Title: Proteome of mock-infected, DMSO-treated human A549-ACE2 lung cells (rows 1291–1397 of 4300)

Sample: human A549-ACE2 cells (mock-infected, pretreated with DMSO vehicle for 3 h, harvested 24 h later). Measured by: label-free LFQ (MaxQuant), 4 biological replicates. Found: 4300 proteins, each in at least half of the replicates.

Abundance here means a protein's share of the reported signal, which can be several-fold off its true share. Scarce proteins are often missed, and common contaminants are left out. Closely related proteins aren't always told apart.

{"rank": 1291, "gene_name": "RRS1", "protein": "Ribosome biogenesis regulatory protein homolog", "abundance (ppm)": 86, "detected_in": "4/4"}
{"rank": 1292, "gene_name": "HTATSF1", "protein": "17S U2 SnRNP complex component HTATSF1", "abundance (ppm)": 86, "detected_in": "4/4"}
{"rank": 1293, "gene_name": "RHOG", "protein": "Rho-related GTP-binding protein RhoG", "abundance (ppm)": 86, "detected_in": "4/4"}
{"rank": 1294, "gene_name": "SNRPD3", "protein": "Small nuclear ribonucleoprotein Sm D3", "abundance (ppm)": 86, "detected_in": "4/4"}
{"rank": 1295, "gene_name": "GGCT", "protein": "Gamma-glutamylcyclotransferase", "abundance (ppm)": 86, "detected_in": "4/4"}
{"rank": 1296, "gene_name": "ALYREF", "protein": "THO complex subunit 4", "abundance (ppm)": 86, "detected_in": "4/4"}
{"rank": 1297, "gene_name": "CTSL", "protein": "Procathepsin L", "abundance (ppm)": 86, "detected_in": "4/4"}
{"rank": 1298, "gene_name": "SGTA", "protein": "Small glutamine-rich tetratricopeptide repeat-containing protein alpha", "abundance (ppm)": 86, "detected_in": "4/4"}
{"rank": 1299, "gene_name": "COPS3", "protein": "COP9 signalosome complex subunit 3", "abundance (ppm)": 86, "detected_in": "4/4"}
{"rank": 1300, "gene_name": "PMPCB", "protein": "Mitochondrial-processing peptidase subunit beta", "abundance (ppm)": 85, "detected_in": "4/4"}
{"rank": 1301, "gene_name": "ENAH", "protein": "Protein enabled homolog", "abundance (ppm)": 85, "detected_in": "4/4"}
{"rank": 1302, "gene_name": "RBM8A", "protein": "RNA-binding protein 8A", "abundance (ppm)": 85, "detected_in": "4/4"}
{"rank": 1303, "gene_name": "MRRF", "protein": "Ribosome-recycling factor, mitochondrial", "abundance (ppm)": 85, "detected_in": "4/4"}
{"rank": 1304, "gene_name": "TOMM34", "protein": "Mitochondrial import receptor subunit TOM34", "abundance (ppm)": 85, "detected_in": "4/4"}
{"rank": 1305, "gene_name": "SURF4", "protein": "Surfeit locus protein 4", "abundance (ppm)": 84, "detected_in": "4/4"}
{"rank": 1306, "gene_name": "PPME1", "protein": "Protein phosphatase methylesterase 1", "abundance (ppm)": 84, "detected_in": "4/4"}
{"rank": 1307, "gene_name": "OPA1", "protein": "Dynamin-like GTPase OPA1, mitochondrial", "abundance (ppm)": 84, "detected_in": "4/4"}
{"rank": 1308, "gene_name": "RCC2", "protein": "Protein RCC2", "abundance (ppm)": 84, "detected_in": "4/4"}
{"rank": 1309, "gene_name": "IST1", "protein": "IST1 homolog", "abundance (ppm)": 84, "detected_in": "4/4"}
{"rank": 1310, "gene_name": "RECQL", "protein": "ATP-dependent DNA helicase Q1", "abundance (ppm)": 84, "detected_in": "4/4"}
{"rank": 1311, "gene_name": "CD109", "protein": "CD109 antigen", "abundance (ppm)": 84, "detected_in": "4/4"}
{"rank": 1312, "gene_name": "TSN", "protein": "Translin", "abundance (ppm)": 84, "detected_in": "4/4"}
{"rank": 1313, "gene_name": "ENO3", "protein": "Beta-enolase", "abundance (ppm)": 84, "detected_in": "4/4"}
{"rank": 1314, "gene_name": "DNAJC8", "protein": "DnaJ homolog subfamily C member 8", "abundance (ppm)": 84, "detected_in": "4/4"}
{"rank": 1315, "gene_name": "KPNA6", "protein": "Importin subunit alpha-7", "abundance (ppm)": 84, "detected_in": "4/4"}
{"rank": 1316, "gene_name": "RBM28", "protein": "RNA-binding protein 28", "abundance (ppm)": 84, "detected_in": "4/4"}
{"rank": 1317, "gene_name": "SNRPC", "protein": "U1 small nuclear ribonucleoprotein C", "abundance (ppm)": 84, "detected_in": "4/4"}
{"rank": 1318, "gene_name": "WBP11", "protein": "WW domain-binding protein 11", "abundance (ppm)": 83, "detected_in": "4/4"}
{"rank": 1319, "gene_name": "MIPEP", "protein": "Mitochondrial intermediate peptidase", "abundance (ppm)": 83, "detected_in": "4/4"}
{"rank": 1320, "gene_name": "MTCH2", "protein": "Mitochondrial carrier homolog 2", "abundance (ppm)": 83, "detected_in": "4/4"}
{"rank": 1321, "gene_name": "PPP3CA", "protein": "Protein phosphatase 3 catalytic subunit alpha", "abundance (ppm)": 83, "detected_in": "4/4"}
{"rank": 1322, "gene_name": "LYPLA1", "protein": "Acyl-protein thioesterase 1", "abundance (ppm)": 83, "detected_in": "4/4"}
{"rank": 1323, "gene_name": "DNAAF5", "protein": "Dynein axonemal assembly factor 5", "abundance (ppm)": 83, "detected_in": "4/4"}
{"rank": 1324, "gene_name": "HS1BP3", "protein": "HCLS1-binding protein 3", "abundance (ppm)": 83, "detected_in": "4/4"}
{"rank": 1325, "gene_name": "SF3A2", "protein": "Splicing factor 3A subunit 2", "abundance (ppm)": 83, "detected_in": "4/4"}
{"rank": 1326, "gene_name": "ACBD3", "protein": "Golgi resident protein GCP60", "abundance (ppm)": 83, "detected_in": "4/4"}
{"rank": 1327, "gene_name": "COPS5", "protein": "COP9 signalosome complex subunit 5", "abundance (ppm)": 83, "detected_in": "4/4"}
{"rank": 1328, "gene_name": "MTREX", "protein": "Exosome RNA helicase MTR4", "abundance (ppm)": 83, "detected_in": "4/4"}
{"rank": 1329, "gene_name": "FAF2", "protein": "FAS-associated factor 2", "abundance (ppm)": 83, "detected_in": "4/4"}
{"rank": 1330, "gene_name": "IDH2", "protein": "Isocitrate dehydrogenase [NADP], mitochondrial", "abundance (ppm)": 82, "detected_in": "4/4"}
{"rank": 1331, "gene_name": "POLR2B", "protein": "DNA-directed RNA polymerase II subunit RPB2", "abundance (ppm)": 82, "detected_in": "4/4"}
{"rank": 1332, "gene_name": "DHX30", "protein": "ATP-dependent RNA helicase DHX30", "abundance (ppm)": 82, "detected_in": "4/4"}
{"rank": 1333, "gene_name": "U2SURP", "protein": "U2 snRNP-associated SURP motif-containing protein", "abundance (ppm)": 82, "detected_in": "4/4"}
{"rank": 1334, "gene_name": "HIBADH", "protein": "3-hydroxyisobutyrate dehydrogenase, mitochondrial", "abundance (ppm)": 82, "detected_in": "4/4"}
{"rank": 1335, "gene_name": "SUB1", "protein": "Activated RNA polymerase II transcriptional coactivator p15", "abundance (ppm)": 82, "detected_in": "4/4"}
{"rank": 1336, "gene_name": "HSPBP1", "protein": "Hsp70-binding protein 1", "abundance (ppm)": 82, "detected_in": "4/4"}
{"rank": 1337, "gene_name": "GBF1", "protein": "Golgi-specific brefeldin A-resistance guanine nucleotide exchange factor 1", "abundance (ppm)": 82, "detected_in": "4/4"}
{"rank": 1338, "gene_name": "RRP1", "protein": "Ribosomal RNA processing protein 1 homolog A", "abundance (ppm)": 82, "detected_in": "4/4"}
{"rank": 1339, "gene_name": "FAM3C", "protein": "Protein FAM3C", "abundance (ppm)": 82, "detected_in": "4/4"}
{"rank": 1340, "gene_name": "MCTS1", "protein": "Malignant T-cell-amplified sequence 1", "abundance (ppm)": 82, "detected_in": "4/4"}
{"rank": 1341, "gene_name": "ATAD3A/ATAD3B", "protein": "ATPase family AAA domain-containing protein 3A", "abundance (ppm)": 81, "detected_in": "4/4"}
{"rank": 1342, "gene_name": "CDH1", "protein": "Cadherin-1", "abundance (ppm)": 81, "detected_in": "4/4"}
{"rank": 1343, "gene_name": "TXLNA", "protein": "Alpha-taxilin", "abundance (ppm)": 81, "detected_in": "4/4"}
{"rank": 1344, "gene_name": "SH3BGRL", "protein": "Adapter SH3BGRL", "abundance (ppm)": 81, "detected_in": "4/4"}
{"rank": 1345, "gene_name": "FLOT1", "protein": "Flotillin-1", "abundance (ppm)": 81, "detected_in": "4/4"}
{"rank": 1346, "gene_name": "PPP6R3", "protein": "Serine/threonine-protein phosphatase 6 regulatory subunit 3", "abundance (ppm)": 81, "detected_in": "4/4"}
{"rank": 1347, "gene_name": "NUFIP2", "protein": "FMR1-interacting protein NUFIP2", "abundance (ppm)": 81, "detected_in": "4/4"}
{"rank": 1348, "gene_name": "PDS5A", "protein": "Sister chromatid cohesion protein PDS5 homolog A", "abundance (ppm)": 81, "detected_in": "4/4"}
{"rank": 1349, "gene_name": "MRPS23", "protein": "Small ribosomal subunit protein mS23", "abundance (ppm)": 81, "detected_in": "4/4"}
{"rank": 1350, "gene_name": "YLPM1", "protein": "YLP motif-containing protein 1", "abundance (ppm)": 81, "detected_in": "4/4"}
{"rank": 1351, "gene_name": "SYNM", "protein": "Synemin", "abundance (ppm)": 81, "detected_in": "4/4"}
{"rank": 1352, "gene_name": "UTP20", "protein": "Small subunit processome component 20 homolog", "abundance (ppm)": 80, "detected_in": "4/4"}
{"rank": 1353, "gene_name": "SYNE1", "protein": "Nesprin-1", "abundance (ppm)": 80, "detected_in": "4/4"}
{"rank": 1354, "gene_name": "EXOSC10", "protein": "Exosome complex component 10", "abundance (ppm)": 80, "detected_in": "4/4"}
{"rank": 1355, "gene_name": "ACOT7", "protein": "Cytosolic acyl coenzyme A thioester hydrolase", "abundance (ppm)": 80, "detected_in": "4/4"}
{"rank": 1356, "gene_name": "PARVA", "protein": "Alpha-parvin", "abundance (ppm)": 80, "detected_in": "4/4"}
{"rank": 1357, "gene_name": "HSPA14", "protein": "Heat shock 70 kDa protein 14", "abundance (ppm)": 80, "detected_in": "4/4"}
{"rank": 1358, "gene_name": "MID1", "protein": "E3 ubiquitin-protein ligase Midline-1", "abundance (ppm)": 80, "detected_in": "4/4"}
{"rank": 1359, "gene_name": "SRSF9", "protein": "Serine/arginine-rich splicing factor 9", "abundance (ppm)": 80, "detected_in": "4/4"}
{"rank": 1360, "gene_name": "MMAB", "protein": "Corrinoid adenosyltransferase MMAB", "abundance (ppm)": 80, "detected_in": "4/4"}
{"rank": 1361, "gene_name": "DYNC1LI2", "protein": "Cytoplasmic dynein 1 light intermediate chain 2", "abundance (ppm)": 80, "detected_in": "4/4"}
{"rank": 1362, "gene_name": "NUBP2", "protein": "Cytosolic Fe-S cluster assembly factor NUBP2", "abundance (ppm)": 79, "detected_in": "4/4"}
{"rank": 1363, "gene_name": "HNRNPH2", "protein": "Heterogeneous nuclear ribonucleoprotein H2", "abundance (ppm)": 79, "detected_in": "4/4"}
{"rank": 1364, "gene_name": "TNPO3", "protein": "Transportin-3", "abundance (ppm)": 79, "detected_in": "4/4"}
{"rank": 1365, "gene_name": "CCDC6", "protein": "Coiled-coil domain-containing protein 6", "abundance (ppm)": 79, "detected_in": "4/4"}
{"rank": 1366, "gene_name": "NDUFV1", "protein": "NADH dehydrogenase [ubiquinone] flavoprotein 1, mitochondrial", "abundance (ppm)": 79, "detected_in": "4/4"}
{"rank": 1367, "gene_name": "BOP1", "protein": "Ribosome biogenesis protein BOP1", "abundance (ppm)": 79, "detected_in": "4/4"}
{"rank": 1368, "gene_name": "OSBP", "protein": "Oxysterol-binding protein 1", "abundance (ppm)": 79, "detected_in": "4/4"}
{"rank": 1369, "gene_name": "HECTD1", "protein": "E3 ubiquitin-protein ligase HECTD1", "abundance (ppm)": 79, "detected_in": "4/4"}
{"rank": 1370, "gene_name": "THOP1", "protein": "Thimet oligopeptidase", "abundance (ppm)": 79, "detected_in": "4/4"}
{"rank": 1371, "gene_name": "RBM3", "protein": "RNA-binding protein 3", "abundance (ppm)": 79, "detected_in": "4/4"}
{"rank": 1372, "gene_name": "CAMK2D", "protein": "Calcium/calmodulin-dependent protein kinase type II subunit delta", "abundance (ppm)": 79, "detected_in": "4/4"}
{"rank": 1373, "gene_name": "TKFC", "protein": "Triokinase/FMN cyclase", "abundance (ppm)": 79, "detected_in": "4/4"}
{"rank": 1374, "gene_name": "RDH11", "protein": "Retinol dehydrogenase 11", "abundance (ppm)": 79, "detected_in": "4/4"}
{"rank": 1375, "gene_name": "Mgu", "protein": "Uroporphyrinogen-III synthase", "abundance (ppm)": 78, "detected_in": "3/4"}
{"rank": 1376, "gene_name": "VPS4A", "protein": "Vacuolar protein sorting-associated protein 4A", "abundance (ppm)": 78, "detected_in": "4/4"}
{"rank": 1377, "gene_name": "SYPL1", "protein": "Synaptophysin-like protein 1", "abundance (ppm)": 78, "detected_in": "4/4"}
{"rank": 1378, "gene_name": "SOD2", "protein": "Superoxide dismutase [Mn], mitochondrial", "abundance (ppm)": 78, "detected_in": "4/4"}
{"rank": 1379, "gene_name": "ERBIN", "protein": "Erbin", "abundance (ppm)": 78, "detected_in": "4/4"}
{"rank": 1380, "gene_name": "TPP2", "protein": "Tripeptidyl-peptidase 2", "abundance (ppm)": 78, "detected_in": "4/4"}
{"rank": 1381, "gene_name": "NCBP1", "protein": "Nuclear cap-binding protein subunit 1", "abundance (ppm)": 78, "detected_in": "4/4"}
{"rank": 1382, "gene_name": "NQO2", "protein": "Ribosyldihydronicotinamide dehydrogenase [quinone]", "abundance (ppm)": 78, "detected_in": "4/4"}
{"rank": 1383, "gene_name": "NCKAP1", "protein": "Nck-associated protein 1", "abundance (ppm)": 78, "detected_in": "4/4"}
{"rank": 1384, "gene_name": "DRG1", "protein": "Developmentally-regulated GTP-binding protein 1", "abundance (ppm)": 77, "detected_in": "4/4"}
{"rank": 1385, "gene_name": "SNX12", "protein": "Sorting nexin-12", "abundance (ppm)": 77, "detected_in": "4/4"}
{"rank": 1386, "gene_name": "EIF3K", "protein": "Eukaryotic translation initiation factor 3 subunit K", "abundance (ppm)": 77, "detected_in": "4/4"}
{"rank": 1387, "gene_name": "GRPEL1", "protein": "GrpE protein homolog 1, mitochondrial", "abundance (ppm)": 77, "detected_in": "4/4"}
{"rank": 1388, "gene_name": "SSR4", "protein": "Translocon-associated protein subunit delta", "abundance (ppm)": 77, "detected_in": "4/4"}
{"rank": 1389, "gene_name": "USP15", "protein": "Ubiquitin carboxyl-terminal hydrolase 15", "abundance (ppm)": 77, "detected_in": "4/4"}
{"rank": 1390, "gene_name": "SBDS", "protein": "Ribosome maturation protein SBDS", "abundance (ppm)": 77, "detected_in": "4/4"}
{"rank": 1391, "gene_name": "CHP1", "protein": "Calcineurin B homologous protein 1", "abundance (ppm)": 77, "detected_in": "4/4"}
{"rank": 1392, "gene_name": "DCTN3", "protein": "Dynactin subunit 3", "abundance (ppm)": 77, "detected_in": "4/4"}
{"rank": 1393, "gene_name": "ARL8B", "protein": "ADP-ribosylation factor-like protein 8B", "abundance (ppm)": 77, "detected_in": "4/4"}
{"rank": 1394, "gene_name": "DIDO1", "protein": "Death-inducer obliterator 1", "abundance (ppm)": 77, "detected_in": "4/4"}
{"rank": 1395, "gene_name": "USP10", "protein": "Ubiquitin carboxyl-terminal hydrolase 10", "abundance (ppm)": 76, "detected_in": "4/4"}
{"rank": 1396, "gene_name": "NIFK", "protein": "MKI67 FHA domain-interacting nucleolar phosphoprotein", "abundance (ppm)": 76, "detected_in": "4/4"}
{"rank": 1397, "gene_name": "NUP155", "protein": "Nuclear pore complex protein Nup155", "abundance (ppm)": 76, "detected_in": "4/4"}